# Adgra2, Adhesion G protein-coupled receptor A2 in Mus musculus

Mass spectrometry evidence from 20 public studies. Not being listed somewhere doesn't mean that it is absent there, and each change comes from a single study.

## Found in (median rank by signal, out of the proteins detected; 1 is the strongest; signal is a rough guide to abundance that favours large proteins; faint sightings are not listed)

• NIH-3T3 cells [rank 3300 of 5700 (1 study)]
• glomerulus [rank 4000 of 6200 (2 studies, 3800 to 4200)]
• kidney glomerulus [rank 4800 of 8800 (1 study)]
• embryonic fibroblasts [rank 4400 of 6900 (3 studies, 3200 to 4500)]
• lung [rank 5200 of 7900 (3 studies, 4200 to 5400)]

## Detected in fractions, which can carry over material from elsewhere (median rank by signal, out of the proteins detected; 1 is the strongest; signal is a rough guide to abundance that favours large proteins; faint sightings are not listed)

• dental epithelium, cytoplasm [rank 130 of 790 (1 study)]

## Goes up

• membrane fraction of bone marrow cells from INR leukemic mice co-cultured with bone marrow endothelial cells; Compound 27 Elovl1 inhibitor (7 days) vs vehicle: 3.3x (n=3)
• epididymal visceral white adipose tissue of mice; 4 weeks high-fat diet then 4 weeks chow vs 8 weeks regular chow: 6.6x (n=5)
• mouse EPP2 pancreatic cancer cells with doxycycline-induced Cas9; 50 nM rapamycin (40 h) vs DMSO in control cells: 1.5x (n=5)
• mouse EPP2 pancreatic cancer cells with doxycycline-induced Cas9; 50 nM rapamycin (40 h) vs DMSO in Ctu1 knockout cells: 1.5x (n=5)

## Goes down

• mouse embryonic fibroblasts and early iPSC colonies during reprogramming with Yamanaka factors; day 3 vs day 0 of reprogramming, wild-type: 2.6x (n=3)
• mouse embryonic fibroblasts and early iPSC colonies during reprogramming with Yamanaka factors; day 3 vs day 0 of reprogramming, CYLD-deficient: 2.3x (n=3)
• liver of male C57BL/6 mice; CCl4 vs olive oil control: 1.4x (n=3)

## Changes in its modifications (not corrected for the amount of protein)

• S1104 phosphorylation (Q91ZV8): mouse 3T3-L1 adipocytes differentiated in culture; dexamethasone vs untreated, both unstimulated: 2.1x lower (n=4)
• S1104 phosphorylation (Q91ZV8): mouse NIH3T3 cell clones stably expressing human Erk1; day 3 vs day 1 after plating, Erk1 R84H: 2.3x higher (n=3)
• S1292 phosphorylation (Q91ZV8): quiescent primary lung fibroblasts from mice, grown to confluence in culture; 32 °C vs 37 °C, both in 350 mOsm/l medium: 1.4x higher (n=2)
• S973 phosphorylation (Q91ZV8): 3T3-L1 adipocytes differentiated in culture from fibroblasts; insulin stimulation vs no insulin, both untreated: 1.6x lower (n=4)
• S973 phosphorylation (Q91ZV8): mouse 3T3-L1 adipocytes differentiated in culture; chronic insulin vs untreated, both insulin-stimulated: 3x lower (n=4)
• S973 phosphorylation (Q91ZV8): mouse 3T3-L1 adipocytes differentiated in culture; dexamethasone vs untreated, both insulin-stimulated: 2.1x lower (n=4)
• S973 phosphorylation (Q91ZV8): mouse 3T3-L1 adipocytes differentiated in culture; TNF vs untreated, both insulin-stimulated: 2.1x higher (n=4)
• S973 phosphorylation (Q91ZV8): hippocampus of adult male C57BL/6N mice; pilocarpine-induced status epilepticus vs mock treatment, both 24 h after, diazepam given to both: 1.3x lower (n=4)
• S973 phosphorylation (Q91ZV8): mouse NIH3T3 cell clones stably expressing human Erk1; day 3 vs day 1 after plating, Erk1 R84H: 1.8x lower (n=3)
• S973 phosphorylation (Q91ZV8): mouse NIH3T3 cell clones stably expressing human Erk1; BVD-523 vs no inhibitor, Erk1 R84S, day 3: 2.4x lower (n=3)